**Homo sapiens Inositol polyphosphate 1-phosphatase (INPP1) (entries 1 to 200 of 401)**

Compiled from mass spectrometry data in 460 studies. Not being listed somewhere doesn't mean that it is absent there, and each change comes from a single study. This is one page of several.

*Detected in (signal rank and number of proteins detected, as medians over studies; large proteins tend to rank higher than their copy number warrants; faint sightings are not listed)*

- pancreatic stellate cells [#140 of 4200 (1 study)]
- hippocampal graft (Homo sapiens with Mus musculus) [#200 of 7600 (1 study)]
- germinal vesicle oocytes [#460 of 6000 (1 study)]
- 2-cell embryo [#460 of 6100 (1 study)]
- esophageal epithelium [#350 of 2500 (1 study)]
- blastocyst [#750 of 5800 (1 study)]
- left atrium [#780 of 5300 (1 study)]
- tumor interstitial fluid [#520 of 2200 (1 study)]
- occipital cortex [#760 of 3800 (1 study)]
- lung tumor [#940 of 5300 (2 studies, 670 to 1200)]
- AsPC-1 cells [#1100 of 5300 (2 studies)]
- patient-derived tumoroids [#1200 of 6600 (1 study)]
- KM12C cells [#1300 of 6800 (1 study)]
- oocytes [#700 of 1900 (1 study)]
- SeAx cells [#960 of 3500 (1 study)]
- medulla oblongata [#900 of 2900 (1 study)]
- intestinal epithelial cell monolayers [#1200 of 5500 (1 study)]
- jejunal enterocytes [#1300 of 6200 (1 study)]
- jejunal mucosa [#1400 of 6400 (1 study)]
- white matter [#1000 of 3100 (4 studies, 66 to 1500)]
- Huh-7 Lunet cells [#970 of 2700 (1 study)]
- myocardium [#1500 of 6000 (1 study)]
- skin organoid epidermis [#1600 of 7100 (1 study)]
- pancreatic β-like cell spheroids [#940 of 2400 (1 study)]
- KM12SM cells [#1600 of 6700 (1 study)]
- jejunal enteroids [#1600 of 6700 (1 study)]
- right atrium [#1400 of 5200 (2 studies, 660 to 2200)]
- melanoma [#1700 of 7400 (2 studies, 170 to 3300)]
- TT cells [#1900 of 8100 (1 study)]
- substantia nigra [#1400 of 4800 (3 studies, 1000 to 2500)]
- gingival crevicular fluid (Homo sapiens with microbial community) [#1000 of 2500 (1 study)]
- olfactory bulb [#1100 of 3000 (2 studies, 1100 to 1200)]
- dentate gyrus [#1400 of 4900 (1 study)]
- mesangial cells [#1700 of 6800 (1 study)]
- colorectal cancer organoids [#1800 of 6300 (2 studies, 1300 to 2300)]
- parietal cortex [#1400 of 3700 (1 study)]
- EGI-1 cells [#1700 of 5800 (1 study)]
- pancreatic duct-like organoids [#1600 of 5000 (2 studies, 170 to 3000)]
- cerebral cortex [#1700 of 5500 (4 studies, 57 to 2300)]
- iPSC-derived cortical neurons [#1600 of 4600 (1 study)]
- temporal lobe [#1400 of 3800 (1 study)]
- tear fluid [#1300 of 3100 (4 studies, 930 to 1900)]
- brainstem [#1500 of 4000 (1 study)]
- MRC-5 cells (Homo sapiens with Simian adenovirus Y25 with Severe acute respiratory syndrome coronavirus 2) [#1800 of 5900 (1 study)]
- dorsolateral prefrontal cortex [#1300 of 2800 (1 study)]
- synovial membrane [#2000 of 7000 (1 study)]
- dermal microvascular endothelial cells [#2000 of 6500 (1 study)]
- cervical squamous cell carcinoma cells [#2000 of 6300 (1 study)]
- SW1990 cells [#2100 of 7000 (1 study)]
- colon cancer cells [#2000 of 6100 (1 study)]
- anterior lens capsule [#1900 of 5500 (1 study)]
- brain [#1800 of 4900 (4 studies, 500 to 2000)]
- tonsil [#1200 of 2200 (1 study)]
- prefrontal cortex [#1900 of 5100 (2 studies, 860 to 2900)]
- sperm [#2200 of 6800 (2 studies, 1600 to 2800)]
- stratum corneum [#1600 of 3500 (1 study)]
- esophagus [#1700 of 4000 (4 studies, 1100 to 3000)]
- cerebellum [#1600 of 3700 (4 studies, 1400 to 2300)]
- LM2 cells [#2300 of 7400 (1 study)]
- mammary epithelial and breast cancer cell lines [#1800 of 4300 (1 study)]
- intestinal organoid monolayers (Homo sapiens with microbial community) [#2200 of 6300 (1 study)]
- PSN1 cells [#2600 of 8900 (1 study)]
- hTERT RPE-1 cells [#2500 of 7800 (2 studies, 2400 to 2500)]
- umbilical vein endothelial cells [#2100 of 5200 (3 studies, 1700 to 3600)]
- MRC-5 cells [#2000 of 4700 (2 studies, 1900 to 2100)]
- RT-112 cells [#1400 of 2600 (1 study)]
- SNU-C5 cells (Homo sapiens with Escherichia coli) [#2800 of 9100 (1 study)]
- high-grade glioma [#2000 of 4600 (1 study)]
- Hs 766T cells [#1400 of 2400 (2 studies, 1300 to 1500)]
- pancreatic islets [#2400 of 6900 (1 study)]
- LS180 cells [#3100 of 11000 (1 study)]
- fibroblasts (Homo sapiens with human cytomegalovirus) [#2500 of 6600 (1 study)]
- adrenal gland [#2400 of 6300 (3 studies, 2000 to 3600)]
- frontal cortex [#1900 of 3900 (4 studies, 1600 to 2000)]
- HPAC cells [#2400 of 6100 (1 study)]
- enteroids [#2400 of 6300 (1 study)]
- adrenal medulla [#1500 of 2400 (1 study)]
- SNU-C5 cells [#2700 of 8000 (1 study)]
- neutrophils [#1800 of 3200 (3 studies, 1600 to 1900)]
- cancer cell lines [#2500 of 6600 (1 study)]
- blood neutrophils [#2000 of 4000 (6 studies, 1100 to 2300)]
- A549 cells (Homo sapiens with Simian adenovirus Y25 with Severe acute respiratory syndrome coronavirus 2) [#2500 of 6400 (1 study)]
- sputum [#1400 of 2000 (1 study)]
- HFFF-TERT fibroblasts (Homo sapiens with human cytomegalovirus) [#2400 of 5800 (1 study)]
- premotor cortex [#1900 of 3700 (1 study)]
- heart left ventricle [#2600 of 6800 (2 studies, 2300 to 3000)]
- skeletal muscle [#2100 of 4400 (2 studies, 1500 to 2700)]
- CA1 region of hippocampus [#2300 of 5300 (1 study)]
- temporal cortex [#2200 of 4800 (2 studies, 2100 to 2400)]
- colon mucosa [#2000 of 4000 (2 studies, 1100 to 3000)]
- lung microvascular endothelial cells [#2200 of 4600 (1 study)]
- monocyte-derived mature dendritic cells [#2000 of 3900 (1 study)]
- entorhinal cortex [#2300 of 4800 (1 study)]
- skin fibroblasts [#2500 of 5700 (3 studies, 1800 to 3000)]
- hippocampus [#2100 of 4200 (3 studies, 2000 to 2300)]
- head and neck squamous cell carcinoma tumor [#3100 of 9200 (1 study)]
- bronchial epithelial cells [#2000 of 3700 (1 study)]
- uterine fluid [#1600 of 2400 (1 study)]
- skin tumor [#2600 of 6500 (1 study)]
- dermal lymphatic endothelial cells [#2200 of 4600 (1 study)]
- cultured adipocytes [#2600 of 6000 (1 study)]
- Huh7 cells [#3100 of 9000 (4 studies, 1600 to 4000)]
- coronary artery endothelial cells [#2300 of 4800 (2 studies, 2100 to 2500)]
- colon [#2200 of 4400 (5 studies, 1300 to 3500)]
- SaOS-2 cells [#2500 of 5400 (2 studies, 2200 to 2700)]
- pancreas [#2700 of 6300 (2 studies, 2100 to 3200)]
- lymphoma cell lines [#3200 of 9100 (1 study)]
- metastatic pancreatic ductal adenocarcinoma tumor [#2800 of 7000 (1 study)]
- skin [#2300 of 4300 (4 studies, 1200 to 3400)]
- dental pulp stem cells [#2300 of 4400 (1 study)]
- liver [#2400 of 4900 (11 studies, middle half 2100 to 2800)]
- iris [#1800 of 2800 (1 study)]
- RKO cells [#2800 of 6600 (4 studies, 100 to 3400)]
- middle temporal gyrus [#2000 of 3200 (1 study)]
- cancer-associated fibroblasts [#2800 of 6700 (2 studies, 2300 to 3400)]
- lung endothelial cells [#3200 of 8500 (1 study)]
- articular chondrocytes [#3000 of 7200 (1 study)]
- endothelial colony forming cells [#3200 of 8300 (1 study)]
- pancreatic tumor [#3200 of 8200 (2 studies, 2300 to 4000)]
- colorectal tumor [#2800 of 6100 (3 studies, 1000 to 2800)]
- NCI-H660 cells [#3400 of 9500 (1 study)]
- sensorimotor cortex [#2000 of 3200 (1 study)]
- subcutaneous adipose tissue [#2200 of 3900 (1 study)]
- dermal fibroblasts [#2700 of 5900 (5 studies, 1800 to 3400)]
- luminal progenitor cells [#2700 of 5800 (1 study)]
- liver endothelial cells [#3200 of 8400 (1 study)]
- Caco-2 cells (Homo sapiens with Severe acute respiratory syndrome coronavirus 2) [#2500 of 5100 (2 studies, 2300 to 2800)]
- HFFF-TERT fibroblasts (Homo sapiens with Human betaherpesvirus 5) [#3200 of 7800 (1 study)]
- telencephalic organoids [#2800 of 5900 (1 study)]
- breast [#2900 of 6600 (2 studies, 2300 to 3500)]
- bone marrow plasma cells [#2300 of 3900 (1 study)]
- iPSC-derived neurons [#3100 of 7500 (4 studies, 200 to 4700)]
- peripheral blood mononuclear cells [#3000 of 6600 (1 study)]
- iPSC-derived dopaminergic neurons [#3400 of 8800 (1 study)]
- right atrial appendage [#2300 of 3900 (1 study)]
- LS1034 cells [#3300 of 7900 (1 study)]
- HUVEC [#3200 of 7500 (4 studies, 1900 to 4200)]
- KM12L4a cells [#2800 of 5600 (1 study)]
- endometrium [#2300 of 4000 (1 study)]
- low-density neutrophils [#2100 of 3100 (1 study)]
- kidney endothelial cells [#3400 of 8500 (1 study)]
- Calu-3 cells (Homo sapiens with Severe acute respiratory syndrome coronavirus 2) [#3200 of 7400 (3 studies, 2600 to 3500)]
- placenta barrier model [#3100 of 7000 (1 study)]
- brain microvascular endothelial cells [#2700 of 5300 (3 studies, 1400 to 3300)]
- Ishikawa cells [#3100 of 6800 (1 study)]
- soleus muscle [#2800 of 5800 (1 study)]
- cardiac endothelial cells [#3400 of 8400 (1 study)]
- mature monocyte-derived dendritic cells [#2300 of 3800 (1 study)]
- 143B cells [#2500 of 4500 (1 study)]
- organotypic epidermis [#3100 of 6700 (1 study)]
- primary hepatocytes [#2800 of 5400 (2 studies, 2400 to 3100)]
- pancreatic neuroendocrine neoplasm [#3200 of 7000 (1 study)]
- HMy2.C1R cells [#3300 of 7700 (1 study)]
- HepAD38 cells [#2500 of 4400 (1 study)]
- left ventricle [#2800 of 5600 (4 studies, 1100 to 3800)]
- iPSC-derived endothelial cells [#3100 of 6700 (1 study)]
- 1321N1 cells [#4000 of 11000 (1 study)]
- motor cortex [#2100 of 3000 (1 study)]
- lung [#3600 of 8800 (3 studies, 3100 to 3900)]
- A431 cells [#3000 of 6200 (2 studies, 1700 to 4300)]
- MCF10A cells [#3300 of 7300 (4 studies, 2100 to 4000)]
- MD55A3 cells [#3400 of 7700 (1 study)]
- exocrine pancreas [#3000 of 5800 (2 studies, 2900 to 3000)]
- AMO-1 cells [#2800 of 5300 (1 study)]
- perirhinal cortex [#2700 of 4900 (1 study)]
- induced neurons [#3300 of 7000 (4 studies, 1100 to 4300)]
- K562 cells [#3400 of 7400 (8 studies, middle half 3000 to 4200)]
- gastric cancer cell lines [#3400 of 7500 (1 study)]
- BJ-5ta cells [#3200 of 6400 (1 study)]
- Merkel cell carcinoma xenograft tumor (Homo sapiens with Mus musculus) [#4100 of 11000 (1 study)]
- CD8+ CAR-T cells [#3200 of 6400 (1 study)]
- aortic endothelial cells [#3100 of 6100 (2 studies, 2500 to 3700)]
- HT-29 cells [#3600 of 8300 (4 studies, 2800 to 4800)]
- Flp-In 293 cells [#3500 of 7700 (1 study)]
- brain endothelial cells [#3700 of 8500 (1 study)]
- glioblastoma cells [#3400 of 7200 (3 studies, 1700 to 4300)]
- bone marrow mesenchymal progenitor cells [#2400 of 3500 (1 study)]
- WM239A cells [#3400 of 7200 (1 study)]
- urinary bladder [#2700 of 4600 (1 study)]
- cardiac fibroblasts [#2500 of 3900 (1 study)]
- SCaBER cells [#3000 of 5400 (1 study)]
- synovial fibroblasts [#3100 of 6000 (1 study)]
- DAOY cells [#3400 of 7000 (1 study)]
- EA.hy926 cells [#3600 of 7900 (2 studies, 2800 to 4400)]
- ileum [#2400 of 3500 (1 study)]
- epidermis of skin equivalent [#2500 of 3700 (1 study)]
- mature monocyte-derived dendritic cells (Homo sapiens with human herpesvirus 2) [#2600 of 3800 (1 study)]
- MEG-01 cells [#3500 of 7300 (2 studies, 3300 to 3700)]
- blood outgrowth endothelial cells [#3800 of 8300 (1 study)]
- AC16 cells [#3300 of 6500 (2 studies, 2300 to 4400)]
- medulloblastoma tumor [#3800 of 8300 (1 study)]
- T cells [#3000 of 5100 (1 study)]
- H441 cells [#3700 of 7700 (2 studies, 3600 to 3700)]
- HMC3 cells [#3800 of 8200 (1 study)]
- monocyte-derived mature dendritic cells (Homo sapiens with Human alphaherpesvirus 2) [#2600 of 3900 (1 study)]
- SW620 cells [#3500 of 6800 (3 studies, 2300 to 3900)]
- cultured breast cell line [#3500 of 6900 (1 study)]
- keratinocytes [#2800 of 4300 (1 study)]
- cardiac organoids [#3400 of 6600 (1 study)]
- SiHa cells (Homo sapiens with Human papillomavirus type 16) [#2700 of 3900 (1 study)]